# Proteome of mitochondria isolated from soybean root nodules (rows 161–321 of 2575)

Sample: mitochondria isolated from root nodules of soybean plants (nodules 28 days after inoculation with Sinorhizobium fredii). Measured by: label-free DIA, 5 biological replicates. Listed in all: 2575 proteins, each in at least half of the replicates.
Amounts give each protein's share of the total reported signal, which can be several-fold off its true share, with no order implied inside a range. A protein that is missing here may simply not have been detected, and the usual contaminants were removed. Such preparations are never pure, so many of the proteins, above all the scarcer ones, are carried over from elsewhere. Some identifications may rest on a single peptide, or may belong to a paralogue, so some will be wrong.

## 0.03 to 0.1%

| gene or accession | protein name | matched species | usual location |
| --- | --- | --- | --- |
| ABCB25 | ABC transporter B family member 25, mitochondrial | Arabidopsis thaliana | mitochondrion |
| ACX1 | Peroxisomal acyl-coenzyme A oxidase 1 | Arabidopsis thaliana | peroxisome |
| ACX3 | Acyl-coenzyme A oxidase 3, peroxisomal | Arabidopsis thaliana | peroxisome |
| AGT3 | Alanine--glyoxylate aminotransferase 2 homolog 2, mitochondrial | Arabidopsis thaliana | mitochondrion |
| ALDH2B7 | Aldehyde dehydrogenase family 2 member B7, mitochondrial | Arabidopsis thaliana | mitochondrion |
| AOX3 | Alternative oxidase 3, mitochondrial | Glycine max | mitochondrion |
| APXT | L-ascorbate peroxidase T, chloroplastic | Arabidopsis thaliana | plastid and chloroplast |
| ARF | ADP-ribosylation factor 2 | Oryza sativa | Golgi |
| At1g26460 | Pentatricopeptide repeat-containing protein At1g26460, mitochondrial | Arabidopsis thaliana | mitochondrion |
| At1g32220 | Uncharacterized protein At1g32220, chloroplastic | Arabidopsis thaliana | plastid and chloroplast |
| At1g55890 | Small ribosomal subunit protein mS78 (rPPR3a) | Arabidopsis thaliana | mitochondrion |
| At1g74260 | Probable phosphoribosylformylglycinamidine synthase, chloroplastic/mitochondrial | Arabidopsis thaliana | plastid and chloroplast |
| At2g02050 | NADH dehydrogenase [ubiquinone] 1 beta subcomplex subunit 7 | Arabidopsis thaliana | mitochondrion |
| At2g20420 | Succinate--CoA ligase [ADP-forming] subunit beta, mitochondrial | Arabidopsis thaliana | mitochondrion |
| At2g35615 | Probable aspartic protease At2g35615 | Arabidopsis thaliana | secreted |
| At3g03070 | NADH dehydrogenase [ubiquinone] iron-sulfur protein 6, mitochondrial | Arabidopsis thaliana | mitochondrion |
| At3g13860 | Chaperonin CPN60-like 2, mitochondrial | Arabidopsis thaliana | mitochondrion |
| At3g18410 | NADH dehydrogenase [ubiquinone] 1 beta subcomplex subunit 10-B | Arabidopsis thaliana | mitochondrion |
| At3g20240 | Probable mitochondrial adenine nucleotide transporter BTL1 | Arabidopsis thaliana | mitochondrion |
| At4g11060 | Single-stranded DNA-binding protein, mitochondrial | Arabidopsis thaliana | mitochondrion |
| At4g35850 | Pentatricopeptide repeat-containing protein At4g35850, mitochondrial | Arabidopsis thaliana | mitochondrion |
| ATPA | ATP synthase subunit alpha, mitochondrial | Phaseolus vulgaris | mitochondrion |
| BAS1 | 2-Cys peroxiredoxin BAS1, chloroplastic | Arabidopsis thaliana | plastid and chloroplast |
| BCE2 | Lipoamide acyltransferase component of branched-chain alpha-keto acid dehydrogenase complex, mitochondrial | Arabidopsis thaliana | mitochondrion |
| BIO2 | Biotin synthase, mitochondrial | Arabidopsis thaliana | mitochondrion |
| CAL1 | Calmodulin | Medicago sativa |  |
| CAT3 | Catalase-3 | Glycine max | peroxisome and glyoxysome |
| CAT4 | Catalase-4 | Glycine max | peroxisome and glyoxysome |
| CDC48 | Cell division cycle protein 48 homolog | Glycine max | cell membrane |
| CLPB4 | Chaperone protein ClpB4, mitochondrial | Arabidopsis thaliana | mitochondrion |
| CLPP2 | ATP-dependent Clp protease proteolytic subunit 2, mitochondrial | Arabidopsis thaliana | mitochondrion |
| CPN20 | 20 kDa chaperonin, chloroplastic | Arabidopsis thaliana | plastid and chloroplast |
| CPX | Oxygen-dependent coproporphyrinogen-III oxidase, chloroplastic | Glycine max | plastid and chloroplast |
| CYB561A | Transmembrane ascorbate ferrireductase 1 | Arabidopsis thaliana | vacuole |
| CYP51G1 | Sterol 14-demethylase | Arabidopsis thaliana | membrane |
| DELTA-OAT | Ornithine aminotransferase, mitochondrial | Arabidopsis thaliana | mitochondrion |
| DIM | Delta(24)-sterol reductase | Pisum sativum | membrane |
| DIR3 | Dirigent protein 3 | Arabidopsis thaliana | secreted and extracellular space |
| EMB1796 | Pentatricopeptide repeat-containing protein At3g49240, mitochondrial | Arabidopsis thaliana | mitochondrion |
| EO | 2-methylene-furan-3-one reductase | Solanum lycopersicum | plastid and chloroplast |
| ETFA | Electron transfer flavoprotein subunit alpha, mitochondrial | Arabidopsis thaliana | mitochondrion |
| FIGL1 | ATPase family AAA domain-containing protein FIGL1 | Arabidopsis thaliana | nucleus |
| FIP37 | FKBP12-interacting protein of 37 kDa | Arabidopsis thaliana | nucleus and nucleoplasm |
| FLOT4 | Flotillin-like protein 4 | Medicago truncatula | membrane and caveola |
| FQR1 | NAD(P)H dehydrogenase (quinone) FQR1 | Arabidopsis thaliana | cell membrane |
| FTSH10 | ATP-dependent zinc metalloprotease FTSH 10, mitochondrial | Arabidopsis thaliana | mitochondrion |
| FTSH4 | ATP-dependent zinc metalloprotease FTSH 4, mitochondrial | Arabidopsis thaliana | mitochondrion |
| GAPC | Glyceraldehyde-3-phosphate dehydrogenase, cytosolic | Dianthus caryophyllus | cytoplasm |
| GF14A | 14-3-3-like protein A | Glycine max |  |
| GGT1 | Glutathione hydrolase 1 | Arabidopsis thaliana | secreted and extracellular space |
| GLY3 | Persulfide dioxygenase ETHE1 homolog, mitochondrial | Arabidopsis thaliana | mitochondrion |
| GRDP2 | Glycine-rich domain-containing protein 2 | Arabidopsis thaliana |  |
| GRP23 | Pentatricopeptide repeat-containing protein At1g10270 | Arabidopsis thaliana | nucleus |
| GSA1 | Glutamate-1-semialdehyde 2,1-aminomutase, chloroplastic | Glycine max | plastid and chloroplast |
| GYRA | DNA gyrase subunit A, chloroplastic/mitochondrial | Nicotiana benthamiana | plastid and chloroplast |
| HCC1 | Protein SCO1 homolog 1, mitochondrial | Arabidopsis thaliana | mitochondrion |
| HIRL2 | Hypersensitive-induced response protein-like protein 2 | Oryza sativa |  |
| HMGCL | Hydroxymethylglutaryl-CoA lyase, mitochondrial | Arabidopsis thaliana | mitochondrion |
| HSP70 | Stromal 70 kDa heat shock-related protein, chloroplastic | Pisum sativum | plastid and chloroplast |
| HSP70-1 | Heat shock 70 kDa protein 1 | Arabidopsis thaliana | cytoplasm and cytosol |
| HSP90 | Endoplasmin homolog | Catharanthus roseus | endoplasmic reticulum |
| HSP90-5 | Heat shock protein 90-5, chloroplastic | Arabidopsis thaliana | plastid and chloroplast |
| HXK1 | Hexokinase-1 | Arabidopsis thaliana | mitochondrion and nucleus |
| KEA2 | K(+) efflux antiporter 2, chloroplastic | Arabidopsis thaliana | plastid and chloroplast |
| LB3 | Leghemoglobin 3 | Glycine max | cytoplasm and cytosol |
| LON1 | Lon protease homolog 1, mitochondrial | Arabidopsis thaliana | mitochondrion |
| LPAT2 | 1-acyl-sn-glycerol-3-phosphate acyltransferase 2 | Arabidopsis thaliana | endoplasmic reticulum |
| LYSA2 | Diaminopimelate decarboxylase 2, chloroplastic | Arabidopsis thaliana | plastid and chloroplast |
| MCCA | Methylcrotonoyl-CoA carboxylase subunit alpha, mitochondrial | Glycine max | mitochondrion |
| MCCB | Methylcrotonoyl-CoA carboxylase beta chain, mitochondrial | Arabidopsis thaliana | mitochondrion |
| MFP2 | Peroxisomal fatty acid beta-oxidation multifunctional protein MFP2 | Arabidopsis thaliana | glyoxysome and peroxisome |
| MitHPPK/DHPS | Folate synthesis bifunctional protein, mitochondrial | Pisum sativum | mitochondrion |
| MORF1 | Multiple organellar RNA editing factor 1, mitochondrial | Arabidopsis thaliana | mitochondrion |
| MPC1 | Mitochondrial pyruvate carrier 1 | Arabidopsis thaliana | mitochondrion |
| NAD-ME2 | NAD-dependent malic enzyme 2, mitochondrial | Arabidopsis thaliana | mitochondrion |
| ND1 | NADH-ubiquinone oxidoreductase chain 1 | Petunia hybrida | mitochondrion |
| NDA1 | Internal alternative NAD(P)H-ubiquinone oxidoreductase A1, mitochondrial | Arabidopsis thaliana | mitochondrion and peroxisome |
| NERD | Zinc finger CCCH domain-containing protein 19 | Arabidopsis thaliana | nucleus |
| NFD5 | Small ribosomal subunit protein mS77 (rPPR2) | Arabidopsis thaliana | mitochondrion |
| NIFS1 | Cysteine desulfurase, mitochondrial | Arabidopsis thaliana | mitochondrion |
| O81221 | Actin | Gossypium hirsutum | cytoplasm and cytoskeleton |
| OEP163 | Outer envelope pore protein 16-3, chloroplastic/mitochondrial | Arabidopsis thaliana | plastid and chloroplast |
| OEP24 | Outer envelope pore protein 24, chloroplastic | Pisum sativum | plastid and etioplast membrane |
| Os07g0577700 | Succinate--CoA ligase [ADP-forming] subunit alpha, mitochondrial | Oryza sativa | mitochondrion |
| P09003 | ATP synthase protein MI25 | Nicotiana tabacum | mitochondrion |
| P19595 | UTP--glucose-1-phosphate uridylyltransferase | Solanum tuberosum | cytoplasm |
| P34899 | Serine hydroxymethyltransferase, mitochondrial | Pisum sativum | mitochondrion |
| P35100 | Chaperone protein ClpC, chloroplastic | Pisum sativum | plastid and chloroplast |
| P35694 | Xyloglucan endotransglucosylase/hydrolase 2 | Glycine max | secreted and cell wall |
| P37221 | NAD-dependent malic enzyme, mitochondrial | Solanum tuberosum | mitochondrion |
| P37228 | Malate dehydrogenase, glyoxysomal | Glycine max | glyoxysome |
| P49608 | Aconitate hydratase, cytoplasmic | Cucurbita maxima | cytoplasm |
| P68428 | Histone H3.2 | Triticum aestivum | nucleus and chromosome |
| P86071 | Transaldolase | Capsicum annuum | cytoplasm |
| P93508 | Calreticulin | Ricinus communis | endoplasmic reticulum |
| PDI | Protein disulfide-isomerase | Medicago sativa | endoplasmic reticulum |
| PER50 | Peroxidase 50 | Arabidopsis thaliana | secreted |
| PGAAIR | Ketol-acid reductoisomerase, chloroplastic | Pisum sativum | plastid and chloroplast |
| PGI1 | Glucose-6-phosphate isomerase 1, chloroplastic | Arabidopsis thaliana | plastid and chloroplast |
| PIP1-2 | Probable aquaporin PIP1-2 | Oryza sativa | cell membrane |
| PMP22 | Peroxisomal membrane protein PMP22 | Arabidopsis thaliana | peroxisome |
| PNC1 | Peroxisomal adenine nucleotide carrier 1 | Glycine max | peroxisome |
| POPTRDRAFT_831870 | Biotin carboxylase 1, chloroplastic | Populus trichocarpa | plastid and chloroplast |
| PPD | Pyruvate, phosphate dikinase, chloroplastic | Mesembryanthemum crystallinum | plastid and chloroplast |
| PRXIIE | Peroxiredoxin-2E, chloroplastic | Arabidopsis thaliana | plastid and chloroplast |
| PRXIIF | Peroxiredoxin-2F, mitochondrial | Arabidopsis thaliana | mitochondrion |
| PUMP1 | Mitochondrial uncoupling protein 1 | Arabidopsis thaliana | mitochondrion |
| PURKE | Phosphoribosylaminoimidazole carboxylase, chloroplastic | Vigna aconitifolia | plastid and chloroplast |
| Q06215 | Polyphenol oxidase A1, chloroplastic | Vicia faba | plastid and chloroplast |
| Q06450 | ATP synthase subunit epsilon, mitochondrial | Ipomoea batatas | mitochondrion |
| Q41014 | Ferredoxin--NADP reductase, root isozyme, chloroplastic | Pisum sativum | plastid and chloroplast |
| Q42961 | Phosphoglycerate kinase, chloroplastic | Nicotiana tabacum | plastid and chloroplast |
| Q42962 | Phosphoglycerate kinase, cytosolic | Nicotiana tabacum | cytoplasm |
| RABA5A | Ras-related protein RABA5a | Arabidopsis thaliana | cell membrane |
| RABB1B | Ras-related protein RABB1b | Arabidopsis thaliana | cell membrane |
| RABC2A | Ras-related protein RABC2a | Arabidopsis thaliana | cell membrane and cytoplasm |
| RABD2C | Ras-related protein RABD2c | Arabidopsis thaliana | cell membrane and Golgi |
| RH53 | DEAD-box ATP-dependent RNA helicase 53, mitochondrial | Arabidopsis thaliana | mitochondrion |
| RIBA1 | Bifunctional riboflavin biosynthesis protein RIBA 1, chloroplastic | Arabidopsis thaliana | plastid and chloroplast |
| RPL11 | Large ribosomal subunit protein uL5 | Medicago sativa | nucleus and cytoplasm |
| RPL12 | Large ribosomal subunit protein uL11 | Prunus armeniaca |  |
| RPL16 | Large ribosomal subunit protein uL16m | Arabidopsis thaliana | mitochondrion |
| RPL18B | Large ribosomal subunit protein eL18y | Arabidopsis thaliana | cytoplasm |
| RPL9 | Large ribosomal subunit protein uL6 | Pisum sativum |  |
| RPS10A | Small ribosomal subunit protein eS10z | Arabidopsis thaliana | cytoplasm |
| RPS13 | Small ribosomal subunit protein uS15 | Glycine max |  |
| RPS14 | Small ribosomal subunit protein uS11 | Lupinus luteus |  |
| rps15 | Small ribosomal subunit protein uS15c | Chlorokybus atmophyticus | plastid and chloroplast |
| RPS16 | Small ribosomal subunit protein uS9 | Gossypium hirsutum | cytoplasm |
| RPS16-2 | Small ribosomal subunit protein bS16m/bS16c | Arabidopsis thaliana | mitochondrion and plastid |
| RPS18A | Small ribosomal subunit protein uS13z/uS13y/uS13x | Arabidopsis thaliana | cytoplasm |
| RPS19A | Small ribosomal subunit protein eS19z | Arabidopsis thaliana |  |
| rps5 | Small ribosomal subunit protein uS5c | Arabidopsis thaliana | plastid and chloroplast |
| RPS8 | Small ribosomal subunit protein eS8 | Oryza sativa |  |
| rps9 | Small ribosomal subunit protein uS9c | Cyanidium caldarium | plastid and chloroplast |
| SDH3-1 | Succinate dehydrogenase subunit 3-1, mitochondrial | Arabidopsis thaliana | mitochondrion |
| SDHAF2 | Succinate dehydrogenase assembly factor 2, mitochondrial | Arabidopsis thaliana | mitochondrion |
| SDP6 | Glycerol-3-phosphate dehydrogenase SDP6, mitochondrial | Arabidopsis thaliana | mitochondrion |
| SIR | Sulfite reductase [ferredoxin], chloroplastic | Pisum sativum | plastid and chloroplast |
| SS | Sucrose synthase | Glycine max |  |
| TBP1 | 26S proteasome regulatory subunit 6A homolog | Solanum lycopersicum | cytoplasm and nucleus |
| TCTP | Translationally-controlled tumor protein homolog | Glycine max | cytoplasm |
| TIM44-2 | Mitochondrial import inner membrane translocase subunit TIM44-2 | Arabidopsis thaliana | mitochondrion |
| TIP2-2 | Probable aquaporin TIP2-2 | Arabidopsis thaliana | vacuole |
| TOC34 | Translocase of chloroplast 34 | Pisum sativum | plastid and chloroplast |
| TOC64 | Translocon at the outer membrane of chloroplasts 64 | Pisum sativum | plastid and chloroplast |
| TOC75-3 | Protein TOC75-3, chloroplastic | Arabidopsis thaliana | plastid and chloroplast |
| TOM5 | Mitochondrial import receptor subunit TOM5 homolog | Arabidopsis thaliana | mitochondrion |
| TOM7-1 | Mitochondrial import receptor subunit TOM7-1 | Arabidopsis thaliana | mitochondrion |
| TOM9-2 | Mitochondrial import receptor subunit TOM9-2 | Arabidopsis thaliana | mitochondrion |
| TRG-31 | Probable aquaporin PIP-type 7a | Pisum sativum | cell membrane |
| TUBA1 | Tubulin alpha-1 chain | Pisum sativum | cytoplasm and cytoskeleton |
| VAL1 | B3 domain-containing transcription repressor VAL1 | Arabidopsis thaliana | nucleus |

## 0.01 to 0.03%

| gene or accession | description | organism | usual location |
| --- | --- | --- | --- |
| ALMT4 | Aluminum-activated malate transporter 4 | Arabidopsis thaliana | membrane |
| ICU11 | 2-oxoglutarate and iron-dependent oxygenase domain-containing protein ICU11 | Arabidopsis thaliana | nucleus and nucleoplasm |
| P31022 | Ras-related protein Rab7 | Pisum sativum | cell membrane |
| PDK | [Pyruvate dehydrogenase (acetyl-transferring)] kinase, mitochondrial | Arabidopsis thaliana | mitochondrion |
| PLD1 | Phospholipase D alpha 1 | Vigna unguiculata |  |
| PUR1 | Amidophosphoribosyltransferase, chloroplastic | Glycine max | plastid and chloroplast |
| Q40345 | Isocitrate dehydrogenase [NADP], chloroplastic | Medicago sativa | plastid and chloroplast |
| SAT3 | Serine acetyltransferase 3, mitochondrial | Arabidopsis thaliana | mitochondrion |